## Candida albicans TOM70 (Protein channel) [Q59LZ5]

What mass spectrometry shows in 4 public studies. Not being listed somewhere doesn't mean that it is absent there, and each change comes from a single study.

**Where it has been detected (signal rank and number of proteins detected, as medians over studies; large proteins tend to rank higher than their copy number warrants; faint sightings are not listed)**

cultured cells; rank 410 of 3800 (2 studies, 300 to 510)
bone marrow-derived macrophages (Mus musculus with Candida albicans); rank 880 of 9300 (1 study)

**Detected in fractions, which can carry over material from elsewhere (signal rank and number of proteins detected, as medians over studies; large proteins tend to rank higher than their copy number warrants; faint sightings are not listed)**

cultured cells, mitochondria; rank 110 of 2000 (1 study)